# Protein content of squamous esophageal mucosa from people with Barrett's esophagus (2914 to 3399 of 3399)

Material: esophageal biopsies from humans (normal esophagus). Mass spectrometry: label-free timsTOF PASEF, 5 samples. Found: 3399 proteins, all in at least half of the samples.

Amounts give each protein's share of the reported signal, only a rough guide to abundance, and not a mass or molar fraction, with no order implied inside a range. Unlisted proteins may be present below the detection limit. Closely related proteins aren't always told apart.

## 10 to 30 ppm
gene	protein
ABAT	4-aminobutyrate aminotransferase, mitochondrial
ABCF2	ATP-binding cassette sub-family F member 2
ABR	Active breakpoint cluster region-related protein
ABRAXAS2	BRISC complex subunit Abraxas 2
ACYP1	Acylphosphatase-1
ADAM17	Disintegrin and metalloproteinase domain-containing protein 17
ADSL	Adenylosuccinate lyase
AEBP1	Adipocyte enhancer-binding protein 1
AFTPH	Aftiphilin
AHCTF1	Protein ELYS
AIF1	Allograft inflammatory factor 1
AIMP2	Aminoacyl tRNA synthase complex-interacting multifunctional protein 2
AKAP1	A-kinase anchor protein 1, mitochondrial
ALDH1A3	Retinaldehyde dehydrogenase 3
ALDH5A1	Succinate-semialdehyde dehydrogenase, mitochondrial
ALG1	Chitobiosyldiphosphodolichol beta-mannosyltransferase
ALG2	Alpha-1,3/1,6-mannosyltransferase ALG2
ALOX15B	Polyunsaturated fatty acid lipoxygenase ALOX15B
ANKHD1	Ankyrin repeat and KH domain-containing protein 1
ANP32E	Acidic leucine-rich nuclear phosphoprotein 32 family member E
AOC1	Diamine oxidase [copper-containing]
AP1G2	AP-1 complex subunit gamma-like 2
AP1M1	AP-1 complex subunit mu-1
APOBR	Apolipoprotein B receptor
APP	Amyloid-beta precursor protein
ARF5	ADP-ribosylation factor 5
ARFIP2	Arfaptin-2
ARHGEF1	Rho guanine nucleotide exchange factor 1
ARHGEF11	Rho guanine nucleotide exchange factor 11
ARHGEF12	Rho guanine nucleotide exchange factor 12
ARHGEF37	Rho guanine nucleotide exchange factor 37
ARL3	ADP-ribosylation factor-like protein 3
ARMC1	Armadillo repeat-containing protein 1
ARMC10	Armadillo repeat-containing protein 10
ASAP3	Arf-GAP with SH3 domain, ANK repeat and PH domain-containing protein 3
ATL2	Atlastin-2
ATP2C1	Calcium-transporting ATPase type 2C member 1
ATP6AP1	V-type proton ATPase subunit S1
ATP6V1C1	V-type proton ATPase subunit C 1
ATXN2	Ataxin-2
ATXN3	Ataxin-3
BAG1	BAG family molecular chaperone regulator 1
BAK1	Bcl-2 homologous antagonist/killer
BCL2L13	Bcl-2-like protein 13
BCL7C	B-cell CLL/lymphoma 7 protein family member C
BLOC1S1	Biogenesis of lysosome-related organelles complex 1 subunit 1
BORCS7	BLOC-1-related complex subunit 7
BRI3BP	BRI3-binding protein
BRK1	Protein BRICK1
C11orf98	Uncharacterized protein C11orf98
C2CD5	C2 domain-containing protein 5
C5	Complement C5
CACNA2D1	Voltage-dependent calcium channel subunit alpha-2/delta-1
CAPN5	Calpain-5
CASP7	Caspase-7
CBFB	Core-binding factor subunit beta
CCDC66	Coiled-coil domain-containing protein 66
CCDC9	Coiled-coil domain-containing protein 9
CD14	Monocyte differentiation antigen CD14
CD207	C-type lectin domain family 4 member K
CDC42BPA	Serine/threonine-protein kinase MRCK alpha
CDC42EP4	Cdc42 effector protein 4
CEACAM7	Cell adhesion molecule CEACAM7
CERT1	Ceramide transfer protein
CFD	Complement factor D
CGNL1	Cingulin-like protein 1
CHCHD6	MICOS complex subunit MIC25
CHD7	Chromodomain-helicase-DNA-binding protein 7
CHERP	Calcium homeostasis endoplasmic reticulum protein
CLASP2	CLIP-associating protein 2
CLMN	Calmin
CLPTM1	Putative lipid scramblase CLPTM1
CLSTN1	Calsyntenin-1
CLTB	Clathrin light chain B
CNOT9	CCR4-NOT transcription complex subunit 9
CNPY3	Protein canopy homolog 3
COG2	Conserved oligomeric Golgi complex subunit 2
COG6	Conserved oligomeric Golgi complex subunit 6
CORO2A	Coronin-2A
CPN2	Carboxypeptidase N subunit 2
CPOX	Oxygen-dependent coproporphyrinogen-III oxidase, mitochondrial
CSRP2	Cysteine and glycine-rich protein 2
CTBP1	C-terminal-binding protein 1
CTSZ	Cathepsin Z
CUL4A	Cullin-4A
CUL4B	Cullin-4B
CUL5	Cullin-5
CWC27	Spliceosome-associated protein CWC27 homolog
CYB5R2	NADH-cytochrome b5 reductase 2
CYGB	Cytoglobin
CYP51A1	Lanosterol 14-alpha demethylase
CYTH2	Cytohesin-2
DAP3	Small ribosomal subunit protein mS29
DCP1A	mRNA-decapping enzyme 1A
DCPS	m7GpppX diphosphatase
DCTPP1	dCTP pyrophosphatase 1
DCUN1D1	DCN1-like protein 1
DDB2	DNA damage-binding protein 2
DDR1	Epithelial discoidin domain-containing receptor 1
DDX18	ATP-dependent RNA helicase DDX18
DDX54	ATP-dependent RNA helicase DDX54
DEF6	Differentially expressed in FDCP 6 homolog
DENND4C	DENN domain-containing protein 4C
DERL1	Derlin-1
DHODH	Dihydroorotate dehydrogenase (quinone), mitochondrial
DNAJB4	DnaJ homolog subfamily B member 4
DNAJC11	DnaJ homolog subfamily C member 11
DNAJC17	DnaJ homolog subfamily C member 17
DOCK9	Dedicator of cytokinesis protein 9
DRG2	Developmentally-regulated GTP-binding protein 2
EHBP1	EH domain-binding protein 1
EIF2B2	Translation initiation factor eIF2B subunit beta
EIF2D	Eukaryotic translation initiation factor 2D
ELMO3	Engulfment and cell motility protein 3
EMC3	ER membrane protein complex subunit 3
EMG1	Ribosomal RNA small subunit methyltransferase NEP1
ENDOG	Endonuclease G, mitochondrial
EPB42	Protein 4.2
ERBIN	Erbin
ERGIC1	Endoplasmic reticulum-Golgi intermediate compartment protein 1
EVL	Ena/VASP-like protein
EXOC1	Exocyst complex component 1
EXOSC10	Exosome complex component 10
FABP3	Fatty acid-binding protein, heart
FABP4	Fatty acid-binding protein, adipocyte
FAM98A	Protein FAM98A
FAS	Tumor necrosis factor receptor superfamily member 6
FBLN2	Fibulin-2
FBP2	Fructose-1,6-bisphosphatase isozyme 2
FCHO2	F-BAR domain only protein 2
FERMT1	Fermitin family homolog 1
FERMT2	Fermitin family homolog 2
FILIP1L	Filamin A-interacting protein 1-like
FKBP11	Peptidyl-prolyl cis-trans isomerase FKBP11
FMNL1	Formin-like protein 1
FN3KRP	Ketosamine-3-kinase
FRMD8	FERM domain-containing protein 8
FXN	Frataxin, mitochondrial
GABARAPL2	Gamma-aminobutyric acid receptor-associated protein-like 2
GALNT1	Polypeptide N-acetylgalactosaminyltransferase 1
GALNT12	Polypeptide N-acetylgalactosaminyltransferase 12
GALT	Galactose-1-phosphate uridylyltransferase
GAN	Gigaxonin
GBF1	Golgi-specific brefeldin A-resistance guanine nucleotide exchange factor 1
GCC1	GRIP and coiled-coil domain-containing protein 1
GCC2	GRIP and coiled-coil domain-containing protein 2
GIMAP4	GTPase IMAP family member 4
GIPC2	PDZ domain-containing protein GIPC2
GLYR1	Cytokine-like nuclear factor N-PAC
GPAT3	Glycerol-3-phosphate acyltransferase 3
GPKOW	G-patch domain and KOW motifs-containing protein
GPLD1	Phosphatidylinositol-glycan-specific phospholipase D
GPX4	Phospholipid hydroperoxide glutathione peroxidase GPX4
GRSF1	G-rich sequence factor 1
GSK3B	Glycogen synthase kinase-3 beta
GSTT1	Glutathione S-transferase theta-1
GSTZ1	Maleylacetoacetate isomerase
GTF2F1	General transcription factor IIF subunit 1
GTF2F2	General transcription factor IIF subunit 2
GTPBP4	GTP-binding protein 4
HAAO	3-hydroxyanthranilate 3,4-dioxygenase
HDDC2	5'-deoxynucleotidase HDDC2
HDHD5	Haloacid dehalogenase-like hydrolase domain-containing 5
HECTD3	E3 ubiquitin-protein ligase HECTD3
HLA-E	HLA class I histocompatibility antigen, alpha chain E
HSD17B11	Estradiol 17-beta-dehydrogenase 11
IGF2BP2	Insulin-like growth factor 2 mRNA-binding protein 2
IGF2R	Cation-independent mannose-6-phosphate receptor
IGKV3-20	Immunoglobulin kappa variable 3-20
IGSF3	Immunoglobulin superfamily member 3
IL16	Pro-interleukin-16
ISCA2	Iron-sulfur cluster assembly 2 homolog, mitochondrial
ISY1	Pre-mRNA-splicing factor ISY1 homolog
JAK1	Tyrosine-protein kinase JAK1
KAT8	Histone acetyltransferase KAT8
KCTD14	BTB/POZ domain-containing protein KCTD14
KDM1A	Lysine-specific histone demethylase 1A
KIF1C	Kinesin-like protein KIF1C
KPNA1	Importin subunit alpha-5
LACTB	Serine beta-lactamase-like protein LACTB, mitochondrial
LARP4	La-related protein 4
LBP	Lipopolysaccharide-binding protein
LDHD	Probable D-lactate dehydrogenase, mitochondrial
LEG1	Protein LEG1 homolog
LHPP	Phospholysine phosphohistidine inorganic pyrophosphate phosphatase
LPCAT4	Lysophospholipid acyltransferase LPCAT4
LRATD2	Protein LRATD2
LRCH4	Leucine-rich repeat and calponin homology domain-containing protein 4
LRP10	Low-density lipoprotein receptor-related protein 10
LRPAP1	Alpha-2-macroglobulin receptor-associated protein
LTBP4	Latent-transforming growth factor beta-binding protein 4
LXN	Latexin
MAGOHB	Protein mago nashi homolog 2
MAIP1	m-AAA protease-interacting protein 1, mitochondrial
MAK16	Protein MAK16 homolog
MAN2B1	Lysosomal alpha-mannosidase
MANF	Mesencephalic astrocyte-derived neurotrophic factor
MAP2K3	Dual specificity mitogen-activated protein kinase kinase 3
MAP2K4	Dual specificity mitogen-activated protein kinase kinase 4
MAP2K6	Dual specificity mitogen-activated protein kinase kinase 6
MAPK14	Mitogen-activated protein kinase 14
MAPT	Microtubule-associated protein tau
MCM5	DNA replication licensing factor MCM5
MICOS13	MICOS complex subunit MIC13
MMP2	72 kDa type IV collagenase
MNDA	Myeloid cell nuclear differentiation antigen
MOCS3	Adenylyltransferase and sulfurtransferase MOCS3
MPHOSPH10	U3 small nucleolar ribonucleoprotein protein MPP10
MPZL2	Myelin protein zero-like protein 2
MRE11	Double-strand break repair protein MRE11
MRPL14	Large ribosomal subunit protein uL14m
MRPL17	Large ribosomal subunit protein bL17m
MRPL23	Large ribosomal subunit protein uL23m
MRPL54	Large ribosomal subunit protein mL54
MRPL55	Large ribosomal subunit protein mL55
MRPL9	Large ribosomal subunit protein bL9m
MRPS14	Small ribosomal subunit protein uS14m
MRPS15	Small ribosomal subunit protein uS15m
MRPS18B	Small ribosomal subunit protein mS40
MRPS27	Small ribosomal subunit protein mS27
MRPS28	Small ribosomal subunit protein bS1m
MRPS35	Small ribosomal subunit protein mS35
MRTO4	mRNA turnover protein 4 homolog
MTIF2	Translation initiation factor IF-2, mitochondrial
MTRES1	Mitochondrial transcription rescue factor 1
MTX2	Metaxin-2
MUC4	Mucin-4
MVK	Mevalonate kinase
MYG1	MYG1 exonuclease
MYO7B	Unconventional myosin-VIIb
MZT2B	Mitotic-spindle organizing protein 2B
N4BP3	NEDD4-binding protein 3
NAE1	NEDD8-activating enzyme E1 regulatory subunit
NAGLU	Alpha-N-acetylglucosaminidase
NAT10	RNA cytidine acetyltransferase
NCBP2	Nuclear cap-binding protein subunit 2
NCOA5	Nuclear receptor coactivator 5
NDUFB5	NADH dehydrogenase [ubiquinone] 1 beta subcomplex subunit 5, mitochondrial
NDUFC2	NADH dehydrogenase [ubiquinone] 1 subunit C2
NECAP1	Adaptin ear-binding coat-associated protein 1
NECTIN2	Nectin-2
NFIX	Nuclear factor 1 X-type
NHS	Actin remodeling regulator NHS
NIFK	MKI67 FHA domain-interacting nucleolar phosphoprotein
NPC2	NPC intracellular cholesterol transporter 2
NQO2	Ribosyldihydronicotinamide dehydrogenase [quinone]
NR3C1	Glucocorticoid receptor
NT5C3A	Cytosolic 5'-nucleotidase 3A
NUDCD3	NudC domain-containing protein 3
NUDT16	U8 snoRNA-decapping enzyme
NUP133	Nuclear pore complex protein Nup133
NUP43	Nucleoporin Nup43
NUP88	Nuclear pore complex protein Nup88
OCIAD2	OCIA domain-containing protein 2
OS9	Protein OS-9
OSBPL2	Oxysterol-binding protein-related protein 2
PAK4	Serine/threonine-protein kinase PAK 4
PCM1	Pericentriolar material 1 protein
PCOLCE	Procollagen C-endopeptidase enhancer 1
PCYT1A	Choline-phosphate cytidylyltransferase A
PCYT2	Ethanolamine-phosphate cytidylyltransferase
PDIA5	Protein disulfide-isomerase A5
PDPK1	3-phosphoinositide-dependent protein kinase 1
PDXP	Chronophin
PHYHD1	Phytanoyl-CoA dioxygenase domain-containing protein 1
PIP	Prolactin-inducible protein
PLD1	Phospholipase D1
PLEKHO2	Pleckstrin homology domain-containing family O member 2
PLGRKT	Plasminogen receptor (KT)
PLVAP	Plasmalemma vesicle-associated protein
PMPCA	Mitochondrial-processing peptidase subunit alpha
PNKP	Bifunctional polynucleotide phosphatase/kinase
PNPLA6	Patatin-like phospholipase domain-containing protein 6
POLDIP2	Polymerase delta-interacting protein 2
POLR2B	DNA-directed RNA polymerase II subunit RPB2
POLR2D	DNA-directed RNA polymerase II subunit RPB4
POU2F1	POU domain, class 2, transcription factor 1
PPFIA1	Liprin-alpha-1
PPIH	Peptidyl-prolyl cis-trans isomerase H
PPM1B	Protein phosphatase 1B
PPP1R18	Phostensin
PPP6R3	Serine/threonine-protein phosphatase 6 regulatory subunit 3
PRCC	Proline-rich protein PRCC
PRKRA	Interferon-inducible double-stranded RNA-dependent protein kinase activator A
PRMT5	Protein arginine N-methyltransferase 5
PRODH	Proline dehydrogenase 1, mitochondrial
PRPF4	U4/U6 small nuclear ribonucleoprotein Prp4
PRPSAP1	Phosphoribosyl pyrophosphate synthase-associated protein 1
PRPSAP2	Phosphoribosyl pyrophosphate synthase-associated protein 2
PSMD8	26S proteasome non-ATPase regulatory subunit 8
PSME3IP1	PSME3-interacting protein
PSPH	Phosphoserine phosphatase
PTGES3	Prostaglandin E synthase 3
PTGS1	Prostaglandin G/H synthase 1
PTK6	Protein-tyrosine kinase 6
PTPRK	Receptor-type tyrosine-protein phosphatase kappa
PTRHD1	Putative peptidyl-tRNA hydrolase PTRHD1
PUM1	Pumilio homolog 1
PYCR1	Pyrroline-5-carboxylate reductase 1, mitochondrial
PYCR2	Pyrroline-5-carboxylate reductase 2
QSOX2	Sulfhydryl oxidase 2
RAB21	Ras-related protein Rab-21
RAB22A	Ras-related protein Rab-22A
RAB3GAP2	Rab3 GTPase-activating protein non-catalytic subunit
RAB4B	Ras-related protein Rab-4B
RABL3	Rab-like protein 3
RAP1GAP2	Rap1 GTPase-activating protein 2
RBBP7	Histone-binding protein RBBP7
RBM15	RNA-binding protein 15
RBM34	RNA-binding protein 34
RBM5	RNA-binding protein 5
RBM7	RNA-binding protein 7
RDH13	Retinol dehydrogenase 13
RFC3	Replication factor C subunit 3
RFC4	Replication factor C subunit 4
RHPN2	Rhophilin-2
RIPK3	Receptor-interacting serine/threonine-protein kinase 3
RMDN3	Regulator of microtubule dynamics protein 3
RNASET2	Ribonuclease T2
RPE	Ribulose-phosphate 3-epimerase
RRP1B	Ribosomal RNA processing protein 1 homolog B
RTF1	RNA polymerase-associated protein RTF1 homolog
RTF2	Replication termination factor 2
RTKN	Rhotekin
SARS2	Serine--tRNA ligase, mitochondrial
SBNO1	Protein strawberry notch homolog 1
SCO1	Protein SCO1 homolog, mitochondrial
SDCBP	Syntenin-1
SEC11A	Signal peptidase complex catalytic subunit SEC11A
SEC13	Protein SEC13 homolog
SEC24D	Protein transport protein Sec24D
SEC62	Translocation protein SEC62
SFT2D3	Vesicle transport protein SFT2C
SH2D4A	SH2 domain-containing protein 4A
SH3PXD2A	SH3 and PX domain-containing protein 2A
SI	Sucrase-isomaltase, intestinal
SIN3A	Paired amphipathic helix protein Sin3a
SIPA1L3	Signal-induced proliferation-associated 1-like protein 3
SIRT3	NAD-dependent protein deacetylase sirtuin-3, mitochondrial
SIRT5	NAD-dependent protein deacylase sirtuin-5, mitochondrial
SKIC8	Superkiller complex protein 8
SLC1A4	Neutral amino acid transporter A
SLC25A20	Mitochondrial carnitine/acylcarnitine carrier protein
SMAP	Small acidic protein
SMARCD2	SWI/SNF-related matrix-associated actin-dependent regulator of chromatin subfamily D member 2
SNCG	Gamma-synuclein
SNX18	Sorting nexin-18
SP100	Nuclear autoantigen Sp-100
SPAG7	Sperm-associated antigen 7
SRA1	Steroid receptor RNA activator 1
SREK1	Splicing regulatory glutamine/lysine-rich protein 1
SRSF4	Serine/arginine-rich splicing factor 4
STAMBP	STAM-binding protein
STING1	Stimulator of interferon genes protein
STRBP	Spermatid perinuclear RNA-binding protein
STX3	Syntaxin-3
SUOX	Sulfite oxidase, mitochondrial
SUSD2	Sushi domain-containing protein 2
SZRD1	SUZ RNA-binding domain-containing
TARS2	Threonine--tRNA ligase, mitochondrial
TAX1BP1	Tax1-binding protein 1
TBC1D10A	TBC1 domain family member 10A
TBC1D22A	TBC1 domain family member 22A
TBC1D23	TBC1 domain family member 23
TBCC	Tubulin-specific chaperone C
TBK1	Serine/threonine-protein kinase TBK1
TEX264	Testis-expressed protein 264
THBS1	Thrombospondin-1
THSD4	Thrombospondin type-1 domain-containing protein 4
TIGAR	Fructose-2,6-bisphosphatase TIGAR
TIPRL	TIP41-like protein
TM9SF2	Transmembrane 9 superfamily member 2
TMEM214	Transmembrane protein 214
TMEM263	Transmembrane protein 263
TMEM33	Transmembrane protein 33
TMUB1	Transmembrane and ubiquitin-like domain-containing protein 1
TMX3	Protein disulfide-isomerase TMX3
TNFAIP2	Tumor necrosis factor alpha-induced protein 2
TNPO1	Transportin-1
TP63	Tumor protein 63
TRIM21	E3 ubiquitin-protein ligase TRIM21
TRIR	Telomerase RNA component interacting RNase
TRMT10C	tRNA methyltransferase 10 homolog C
TRPT1	tRNA 2'-phosphotransferase 1
TSC22D4	TSC22 domain family protein 4
TSFM	Elongation factor Ts, mitochondrial
TSR1	Pre-rRNA-processing protein TSR1 homolog
TTC22	Tetratricopeptide repeat protein 22
TTC38	Tetratricopeptide repeat protein 38
TXN2	Thioredoxin, mitochondrial
UBE2A	Ubiquitin-conjugating enzyme E2 A
UBFD1	Ubiquitin domain-containing protein UBFD1
UBLCP1	Ubiquitin-like domain-containing CTD phosphatase 1
UBXN7	UBX domain-containing protein 7
URI1	Unconventional prefoldin RPB5 interactor 1
USP15	Ubiquitin carboxyl-terminal hydrolase 15
UTP18	U3 small nucleolar RNA-associated protein 18 homolog
VAC14	Protein VAC14 homolog
VASN	Vasorin
VCPIP1	Deubiquitinating protein VCPIP1
VNN1	Pantetheinase
VPS16	Vacuolar protein sorting-associated protein 16 homolog
VPS37A	Vacuolar protein sorting-associated protein 37A
VSIG2	V-set and immunoglobulin domain-containing protein 2
VTI1A	Vesicle transport through interaction with t-SNAREs homolog 1A
WASHC2A	WASH complex subunit 2A
WDR11	WD repeat-containing protein 11
WDR36	WD repeat-containing protein 36
WDR37	WD repeat-containing protein 37
WRNIP1	ATPase WRNIP1
WTAP	Pre-mRNA-splicing regulator WTAP
ZBTB7A	Zinc finger and BTB domain-containing protein 7A
ZC3H11A	Zinc finger CCCH domain-containing protein 11A
ZC3H4	Zinc finger CCCH domain-containing protein 4
ZDHHC5	Palmitoyltransferase ZDHHC5
ZMPSTE24	CAAX prenyl protease 1 homolog

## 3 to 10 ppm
symbol	description
ACTR1B	Beta-centractin
ADGRE5	Adhesion G protein-coupled receptor E5
ALDH1L1	Cytosolic 10-formyltetrahydrofolate dehydrogenase
ATP8B1	Phospholipid-transporting ATPase IC
B4GALT4	Beta-1,4-galactosyltransferase 4
BCCIP	BRCA2 and CDKN1A-interacting protein
BCS1L	Mitochondrial chaperone BCS1
CAMLG	Guided entry of tail-anchored proteins factor CAMLG
CBLIF	Cobalamin binding intrinsic factor
CCDC88C	Protein Daple
CLPTM1L	Lipid scramblase CLPTM1L
CRNKL1	Crooked neck-like protein 1
CTBS	Di-N-acetylchitobiase
DMAP1	DNA methyltransferase 1-associated protein 1
DNTTIP2	Deoxynucleotidyltransferase terminal-interacting protein 2
DOP1B	Protein DOP1B
DTX3L	E3 ubiquitin-protein ligase DTX3L
DYNLT1	Dynein light chain Tctex-type 1
FMOD	Fibromodulin
GRAMD4	GRAM domain-containing protein 4
HKDC1	Hexokinase HKDC1
HLA-DPB1	HLA class II histocompatibility antigen, DP beta 1 chain
IGHV3-49	Immunoglobulin heavy variable 3-49
IGSF8	Immunoglobulin superfamily member 8
IMPDH1	Inosine-5'-monophosphate dehydrogenase 1
ME3	NADP-dependent malic enzyme, mitochondrial
MFSD10	Major facilitator superfamily domain-containing protein 10
MIPEP	Mitochondrial intermediate peptidase
MRPL13	Large ribosomal subunit protein uL13m
MRPL18	Large ribosomal subunit protein uL18m
MRPL21	Large ribosomal subunit protein bL21m
MRPL3	Large ribosomal subunit protein uL3m
MTMR14	Phosphatidylinositol-3,5-bisphosphate 3-phosphatase MTMR14
MTOR	Serine/threonine-protein kinase mTOR
MYO9B	Unconventional myosin-IXb
N4BP1	NEDD4-binding protein 1
NAXD	ATP-dependent (S)-NAD(P)H-hydrate dehydratase
NDUFAF3	NADH dehydrogenase [ubiquinone] 1 alpha subcomplex assembly factor 3
NMD3	60S ribosomal export protein NMD3
NMRAL1	NmrA-like family domain-containing protein 1
NOC2L	Nucleolar complex protein 2 homolog
NOP53	Ribosome biogenesis protein NOP53
NOSIP	Nitric oxide synthase-interacting protein
NUB1	NEDD8 ultimate buster 1
OGFR	Opioid growth factor receptor
OSBPL9	Oxysterol-binding protein-related protein 9
PIGS	GPI-anchor transamidase component PIGS
POGZ	Pogo transposable element with ZNF domain
PPFIA3	Liprin-alpha-3
PPIL4	Peptidyl-prolyl cis-trans isomerase-like 4
PTRH2	Peptidyl-tRNA hydrolase 2, mitochondrial
RAE1	mRNA export factor RAE1
RBM27	RNA-binding protein 27
RECQL	ATP-dependent DNA helicase Q1
RER1	Protein RER1
RNMT	mRNA cap guanine-N(7) methyltransferase
RRM1	Ribonucleoside-diphosphate reductase large subunit
RRP15	RRP15-like protein
S100P	Protein S100-P
SCLY	Selenocysteine lyase
SCRN1	Secernin-1
SHC1	SHC-transforming protein 1
SNRNP40	U5 small nuclear ribonucleoprotein 40 kDa protein
SUGP1	SURP and G-patch domain-containing protein 1
SYMPK	Symplekin
THYN1	Thymocyte nuclear protein 1
TOR4A	Torsin-4A
VPS53	Vacuolar protein sorting-associated protein 53 homolog
WDR18	WD repeat-containing protein 18
ZNF292	Zinc finger protein 292